## Aoc1l3 (Amine oxidase) in Mus musculus

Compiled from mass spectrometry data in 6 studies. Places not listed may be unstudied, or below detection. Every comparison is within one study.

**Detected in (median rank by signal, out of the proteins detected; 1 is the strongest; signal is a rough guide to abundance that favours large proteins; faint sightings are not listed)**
quadriceps muscle; #830 of 1800 (1 study)
adipose tissue; #2400 of 6500 (1 study)
gonadal adipose tissue; #4100 of 6400 (1 study)

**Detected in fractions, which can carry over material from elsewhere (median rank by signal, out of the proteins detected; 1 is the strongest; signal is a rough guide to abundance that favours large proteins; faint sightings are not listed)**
prostate dorsolateral lobe, extracellular matrix; #8 of 1200 (1 study)
adipocytes, extracellular vesicles; #480 of 1800 (1 study)

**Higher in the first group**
treated vs untreated — proximal colon of mice — 1.7-fold (n=8)